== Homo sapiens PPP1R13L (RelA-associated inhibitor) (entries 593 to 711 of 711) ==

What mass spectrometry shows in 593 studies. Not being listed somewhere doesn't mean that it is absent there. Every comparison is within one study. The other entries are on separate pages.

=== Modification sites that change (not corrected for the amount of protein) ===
- S183 phosphorylation (Q8WUF5): okadaic acid vs untreated — human retinal pigment epithelial cells — 4.7x higher (n=3)
- S187 phosphorylation (Q8WUF5): 10% serum (10 min) vs untreated — human BT-474 cells — 3x higher (n=4)
- S187 phosphorylation (Q8WUF5): 10% serum (10 min) vs untreated — human cardiac myocytes (HCM) in culture — 3.6x higher (n=4)
- S187 phosphorylation (Q8WUF5): 10% serum (10 min) vs untreated — human DLD-1 cells — 5.1x higher (n=4)
- S187 phosphorylation (Q8WUF5): 10% serum (10 min) vs untreated — human HaCaT cells — 1.5x higher (n=4)
- S187 phosphorylation (Q8WUF5): Salmonella infection (30 min) vs uninfected — human HCT116 cells — 4.1x lower (n=3)
- S187 phosphorylation (Q8WUF5): Salmonella infection (2 h) vs uninfected — human HCT116 cells — 3.6x lower (n=3)
- S187 phosphorylation (Q8WUF5): 10% serum (10 min) vs untreated — human ML-1 cells — 5.5x higher (n=4)
- S187 phosphorylation (Q8WUF5): USP7 inhibitor (2 h) vs untreated — human retinal pigment epithelial cells — 2.4x higher (n=3)
- S187 phosphorylation (Q8WUF5): USP7 inhibitor (4 h) vs untreated — human retinal pigment epithelial cells — 3x higher (n=2)
- S187 phosphorylation (Q8WUF5): okadaic acid vs untreated — human retinal pigment epithelial cells — 4.1x higher (n=3)
- S187 phosphorylation (Q8WUF5): kinase-dead DYRK1A(K188R)-SFB vs wild-type DYRK1A-SFB overexpression — human RPE-1 retinal pigment epithelial cells — 1.5x lower (n=4)
- S203 phosphorylation (Q8WUF5): 10% serum (10 min) vs untreated — human BT-474 cells — 17x higher (n=4)
- S268 phosphorylation (Q8WUF5): MRTX1257 (24 h) vs DMSO — human NCI-H358 lung cancer cells — 1.5x higher (n=4)
- S268 phosphorylation (Q8WUF5): 10% serum (10 min) vs untreated — human HaCaT cells — 3.3x lower (n=4)
- S268 phosphorylation (Q8WUF5): 4 days vs 0 min of differentiation — human pluripotent stem cells differentiating into cerebral organoids — 2.1x lower (n=4)
- S268 phosphorylation (Q8WUF5): 8 days vs 0 min of differentiation — human pluripotent stem cells differentiating into cerebral organoids — 2.2x lower (n=4)
- S268 phosphorylation (Q8WUF5): 10 µM L41 (72 h) vs untreated — human U251 glioblastoma cells — 1.7x lower (n=4)
- S280 phosphorylation (Q8WUF5): 10% serum (10 min) vs untreated — human cardiac myocytes (HCM) in culture — 1.7x lower (n=4)
- S280 phosphorylation (Q8WUF5): 10% serum (10 min) vs untreated — human DLD-1 cells — 1.7x lower (n=4)
- S280 phosphorylation (Q8WUF5): MRTX1257 (24 h) vs DMSO — human NCI-H358 lung cancer cells — 1.8x higher (n=4)
- S280 phosphorylation (Q8WUF5): MRTX1257 (72 h) vs DMSO — human NCI-H358 lung cancer cells — 2x higher (n=4)
- S280 phosphorylation (Q8WUF5): 10% serum (10 min) vs untreated — human HaCaT cells — 3.4x lower (n=4)
- S280 phosphorylation (Q8WUF5): 10% serum (10 min) vs untreated — human MIA PaCa-2 cells — 9.5x lower (n=4)
- S280 phosphorylation (Q8WUF5): USP7 inhibitor (2 h) vs untreated — human retinal pigment epithelial cells — 1.9x higher (n=3)
- S280 phosphorylation (Q8WUF5): USP7 inhibitor (4 h) vs untreated — human retinal pigment epithelial cells — 2.5x higher (n=2)
- S280 phosphorylation (Q8WUF5): okadaic acid vs untreated — human retinal pigment epithelial cells — 2.2x higher (n=3)
- S280 phosphorylation (Q8WUF5): DYRK1A(WT)-SFB overexpression vs parental — human RPE-1 retinal pigment epithelial cells — 2.8x higher (n=4)
- S280 phosphorylation (Q8WUF5): kinase-dead DYRK1A(K188R)-SFB vs wild-type DYRK1A-SFB overexpression — human RPE-1 retinal pigment epithelial cells — 2.6x lower (n=4)
- S280 phosphorylation (Q8WUF5): MRTX1257 (24 h) vs DMSO — human SW837 colorectal cancer cells — 1.4x higher (n=4)
- S282 phosphorylation (Q8WUF5): 10% serum (10 min) vs untreated — human DLD-1 cells — 21x lower (n=4)
- S282 phosphorylation (Q8WUF5): MRTX1257 (72 h) vs DMSO — human NCI-H358 lung cancer cells — 1.7x higher (n=4)
- S282 phosphorylation (Q8WUF5): 10% serum (10 min) vs untreated — human HaCaT cells — 120x higher (n=4)
- S282 phosphorylation (Q8WUF5): 10% serum (10 min) vs untreated — human ML-1 cells — 28x lower (n=4)
- S292 phosphorylation (Q8WUF5): 10% serum (10 min) vs untreated — human BT-474 cells — 3.5x lower (n=4)
- S292 phosphorylation (Q8WUF5): 10% serum (10 min) vs untreated — human cardiac myocytes (HCM) in culture — 4.6x lower (n=4)
- S292 phosphorylation (Q8WUF5): 10% serum (10 min) vs untreated — human HaCaT cells — 2.2x lower (n=4)
- S292 phosphorylation (Q8WUF5): advanced heart failure vs non-failing control — left ventricle myocardium of adult humans — 2.2x lower (n=8)
- S292 phosphorylation (Q8WUF5): USP7 inhibitor (2 h) vs untreated — human retinal pigment epithelial cells — 1.5x higher (n=3)
- S292 phosphorylation (Q8WUF5): USP7 inhibitor (4 h) vs untreated — human retinal pigment epithelial cells — 1.9x higher (n=2)
- S292 phosphorylation (Q8WUF5): okadaic acid vs untreated — human retinal pigment epithelial cells — 2.5x higher (n=3)
- S316 phosphorylation (Q8WUF5): vvDD-IL2 vaccinia virus infection vs mock — human PANC-1 pancreatic carcinoma cells — 1.6x lower (n=4)
- S316 phosphorylation (Q8WUF5): LB-100 (4 µM, 12 h) vs untreated — human SW-480 colorectal adenocarcinoma cells — 3.1x higher (n=4)
- S324 phosphorylation (Q8WUF5): activation for 6 h vs unstimulated — human Jurkat T cells — 2.4x lower (n=3)
- S324 phosphorylation (Q8WUF5): activation for 18 h vs unstimulated — human Jurkat T cells — 1.9x lower (n=3)
- S332 phosphorylation (Q8WUF5): CT45 siRNA vs control siRNA, untreated — human 59M ovarian cancer cells — 2x lower (n=4)
- S332 phosphorylation (Q8WUF5): Salmonella infection (2 h) vs uninfected — human HCT116 cells — 2.1x lower (n=3)
- S332 phosphorylation (Q8WUF5): 10% serum (10 min) vs untreated — human ML-1 cells — 1.8x higher (n=4)
- S332 phosphorylation (Q8WUF5): DYRK1B-SFB overexpression (doxycycline, 36 h) vs DYRK1B control line — human RPE1 epithelial cells — 1.7x higher (n=2)
- S332 phosphorylation (Q8WUF5): 8 days vs 0 min of differentiation — human pluripotent stem cells differentiating into cerebral organoids — 1.7x lower (n=4)
- S357 phosphorylation (Q8WUF5): 10% serum (10 min) vs untreated — human cardiac myocytes (HCM) in culture — 3.9x higher (n=4)
- S357 phosphorylation (Q8WUF5): Salmonella infection (30 min) vs uninfected — human HCT116 cells — 3.1x lower (n=3)
- S357 phosphorylation (Q8WUF5): Salmonella infection (2 h) vs uninfected — human HCT116 cells — 2.5x lower (n=3)
- S357 phosphorylation (Q8WUF5): 10% serum (10 min) vs untreated — human ML-1 cells — 3.1x higher (n=4)
- S358 phosphorylation (Q8WUF5): 10% serum (10 min) vs untreated — human cardiac myocytes (HCM) in culture — 3.2x higher (n=4)
- S358 phosphorylation (Q8WUF5): Salmonella infection (30 min) vs uninfected — human HCT116 cells — 3.2x lower (n=3)
- S358 phosphorylation (Q8WUF5): Salmonella infection (2 h) vs uninfected — human HCT116 cells — 2.5x lower (n=3)
- S358 phosphorylation (Q8WUF5): 10% serum (10 min) vs untreated — human ML-1 cells — 2x higher (n=4)
- S358 phosphorylation (Q8WUF5): LB-100 (4 µM, 12 h) vs untreated — human SW-480 colorectal adenocarcinoma cells — 2.7x higher (n=4)
- S395 phosphorylation (Q8WUF5): 10% serum (10 min) vs untreated — human cardiac myocytes (HCM) in culture — 1.5x lower (n=4)
- S395 phosphorylation (Q8WUF5): 10% serum (10 min) vs untreated — human DLD-1 cells — 1.6x lower (n=4)
- S395 phosphorylation (Q8WUF5): MRTX1257 (24 h) vs DMSO — human NCI-H358 lung cancer cells — 1.4x higher (n=4)
- S395 phosphorylation (Q8WUF5): 10% serum (10 min) vs untreated — human HaCaT cells — 2.5x lower (n=4)
- S395 phosphorylation (Q8WUF5): Salmonella infection (30 min) vs uninfected — human HCT116 cells — 3.5x lower (n=3)
- S395 phosphorylation (Q8WUF5): Salmonella infection (2 h) vs uninfected — human HCT116 cells — 2.3x lower (n=3)
- S395 phosphorylation (Q8WUF5): Salmonella infection for 2 h vs 30 min — human HCT116 cells — 1.8x higher (n=3)
- S395 phosphorylation (Q8WUF5): advanced heart failure vs non-failing control — left ventricle myocardium of adult humans — 2.1x lower (n=8)
- S395 phosphorylation (Q8WUF5): 4 days vs 0 min of differentiation — human pluripotent stem cells differentiating into cerebral organoids — 1.9x lower (n=4)
- S395 phosphorylation (Q8WUF5): 8 days vs 0 min of differentiation — human pluripotent stem cells differentiating into cerebral organoids — 1.8x lower (n=4)
- S395 phosphorylation (Q8WUF5): LB-100 (4 µM, 12 h) vs untreated — human SW-480 colorectal adenocarcinoma cells — 2.2x higher (n=4)
- S395 phosphorylation (Q8WUF5): 10 µM ALGERNON (72 h) vs untreated — human U251 glioblastoma cells — 2.4x higher (n=4)
- S526 phosphorylation (Q8WUF5): 10% serum (10 min) vs untreated — human BT-474 cells — 1.5x lower (n=4)
- S526 phosphorylation (Q8WUF5): 10% serum (10 min) vs untreated — human cardiac myocytes (HCM) in culture — 1.9x lower (n=4)
- S526 phosphorylation (Q8WUF5): advanced heart failure vs non-failing control — left ventricle myocardium of adult humans — 1.8x lower (n=8)
- S526 phosphorylation (Q8WUF5): 10% serum (10 min) vs untreated — human ML-1 cells — 1.9x higher (n=4)
- S526 phosphorylation (Q8WUF5): DYRK1A(WT)-SFB overexpression vs parental — human RPE-1 retinal pigment epithelial cells — 1.6x lower (n=4)
- S526 phosphorylation (Q8WUF5): differentiated adipocytes (solvent) vs preadipocytes — differentiated human SGBS adipocytes at day 12 vs human SGBS preadipocytes — 13x lower (n=4)
- S526 phosphorylation (Q8WUF5): LB-100 (4 µM, 12 h) vs untreated — human SW-480 colorectal adenocarcinoma cells — 3x higher (n=4)
- S53 phosphorylation (Q8WUF5): 10% serum (10 min) vs untreated — human ML-1 cells — 2.4x higher (n=4)
- S567 phosphorylation (Q8WUF5): RICTOR shRNA vs scrambled shRNA, both not irradiated — human ACHN kidney cancer cells with RICTOR shRNA vs human ACHN kidney cancer cells with scrambled shRNA — 2.2x higher (n=4)
- S567 phosphorylation (Q8WUF5): 10% serum (10 min) vs untreated — human cardiac myocytes (HCM) in culture — 2.2x higher (n=4)
- S567 phosphorylation (Q8WUF5): 10% serum (10 min) vs untreated — human DLD-1 cells — 1.8x higher (n=4)
- S567 phosphorylation (Q8WUF5): Salmonella infection (30 min) vs uninfected — human HCT116 cells — 1.9x higher (n=3)
- S567 phosphorylation (Q8WUF5): Salmonella infection (2 h) vs uninfected — human HCT116 cells — 1.6x higher (n=3)
- S567 phosphorylation (Q8WUF5): lapatinib (24 h) vs DMSO — human OE19 oesophageal adenocarcinoma cells — 2.2x lower (n=3)
- S567 phosphorylation (Q8WUF5): USP7 inhibitor (4 h) vs untreated — human retinal pigment epithelial cells — 1.4x higher (n=2)
- S567 phosphorylation (Q8WUF5): LB-100 (4 µM, 12 h) vs untreated — human SW-480 colorectal adenocarcinoma cells — 3.2x higher (n=4)
- S594 phosphorylation (Q8WUF5): 10% serum (10 min) vs untreated — human DLD-1 cells — 1.6x lower (n=4)
- S71 phosphorylation (Q8WUF5): 10% serum (10 min) vs untreated — human BT-474 cells — 1.9x higher (n=4)
- S71 phosphorylation (Q8WUF5): 10% serum (10 min) vs untreated — human cardiac myocytes (HCM) in culture — 5.3x higher (n=4)
- S71 phosphorylation (Q8WUF5): 10% serum (10 min) vs untreated — human DLD-1 cells — 3.2x higher (n=4)
- S71 phosphorylation (Q8WUF5): 10% serum (10 min) vs untreated — human HepG2 cells — 41x higher (n=4)
- S71 phosphorylation (Q8WUF5): 10% serum (10 min) vs untreated — human ML-1 cells — 4.9x higher (n=4)
- S84 phosphorylation (Q8WUF5): 10% serum (10 min) vs untreated — human BT-474 cells — 1.9x lower (n=4)
- S84 phosphorylation (Q8WUF5): 10% serum (10 min) vs untreated — human DLD-1 cells — 24x lower (n=4)
- S84 phosphorylation (Q8WUF5): 10% serum (10 min) vs untreated — human HaCaT cells — 26x lower (n=4)
- S84 phosphorylation (Q8WUF5): calcium ionophore-derived EVs (30 min) vs PBS — human HMEC-1 microvascular endothelial cells — 1.8x lower (n=3)
- S84 phosphorylation (Q8WUF5): vvDD-IL2 vaccinia virus infection vs mock — human PANC-1 pancreatic carcinoma cells — 1.8x lower (n=4)
- T105 phosphorylation (Q8WUF5): MRTX1257 (24 h) vs DMSO — human NCI-H358 lung cancer cells — 1.6x higher (n=4)
- T105 phosphorylation (Q8WUF5): MRTX1257 (72 h) vs DMSO — human NCI-H358 lung cancer cells — 1.6x higher (n=4)
- T105 phosphorylation (Q8WUF5): MRTX1257 (24 h) vs DMSO — human SW837 colorectal cancer cells — 1.3x higher (n=4)
- T123 phosphorylation (Q8WUF5): 10% serum (10 min) vs untreated — human BT-474 cells — 2.6x higher (n=4)
- T123 phosphorylation (Q8WUF5): 10% serum (10 min) vs untreated — human cardiac myocytes (HCM) in culture — 20x higher (n=4)
- T123 phosphorylation (Q8WUF5): 10% serum (10 min) vs untreated — human DLD-1 cells — 2.2x higher (n=4)
- T123 phosphorylation (Q8WUF5): 10% serum (10 min) vs untreated — human ML-1 cells — 5x higher (n=4)
- T123 phosphorylation (Q8WUF5): 10 µM ALGERNON (72 h) vs untreated — human U251 glioblastoma cells — 2.1x higher (n=4)
- T173 phosphorylation (Q8WUF5): 10% serum (10 min) vs untreated — human BT-474 cells — 2.4x higher (n=4)
- T173 phosphorylation (Q8WUF5): 10% serum (10 min) vs untreated — human cardiac myocytes (HCM) in culture — 6.7x higher (n=4)
- T173 phosphorylation (Q8WUF5): 10% serum (10 min) vs untreated — human HaCaT cells — 2.2x higher (n=4)
- T173 phosphorylation (Q8WUF5): 10% serum (10 min) vs untreated — human ML-1 cells — 9x higher (n=4)
- T308 phosphorylation (Q8WUF5): 10% serum (10 min) vs untreated — human cardiac myocytes (HCM) in culture — 3.3x lower (n=4)
- T308 phosphorylation (Q8WUF5): 10% serum (10 min) vs untreated — human DLD-1 cells — 1.8x lower (n=4)
- T308 phosphorylation (Q8WUF5): Salmonella infection (30 min) vs uninfected — human HCT116 cells — 1.8x lower (n=3)
- T308 phosphorylation (Q8WUF5): 10% serum (10 min) vs untreated — human ML-1 cells — 1.9x lower (n=4)
- T341 phosphorylation (Q8WUF5): 10% serum (10 min) vs untreated — human HaCaT cells — 1.6x higher (n=4)
- Y109 phosphorylation (Q8WUF5): 10% serum (10 min) vs untreated — human HaCaT cells — 3.5x lower (n=4)
- Y109 phosphorylation (Q8WUF5): USP7 inhibitor (4 h) vs untreated — human retinal pigment epithelial cells — 1.7x higher (n=2)
- Y109 phosphorylation (Q8WUF5): okadaic acid vs untreated — human retinal pigment epithelial cells — 1.5x higher (n=3)
- Y70 phosphorylation (Q8WUF5): 10% serum (10 min) vs untreated — human ML-1 cells — 23x higher (n=4)